== Small molecules in chicken and gravy baby food ==

A chicken-and-gravy baby food was extracted with ethanol and analysed by reversed-phase liquid chromatography with tandem mass spectrometry in positive ion mode. Names were assigned by matching fragmentation spectra to libraries, so the list is limited to a few well-detected compounds.

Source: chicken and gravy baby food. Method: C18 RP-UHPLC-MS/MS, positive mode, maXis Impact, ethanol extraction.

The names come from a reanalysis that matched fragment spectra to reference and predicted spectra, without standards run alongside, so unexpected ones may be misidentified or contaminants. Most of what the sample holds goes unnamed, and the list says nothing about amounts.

Anserine; Carnosine; N6-Succinyladenosine; Phenylalanine; Tryptophan; Tyrosine.

Carnosine and anserine are histidine-containing dipeptides abundant in skeletal muscle, especially in poultry, and mark the meat ingredient. The other identifications are free aromatic amino acids and the purine derivative N6-succinyladenosine.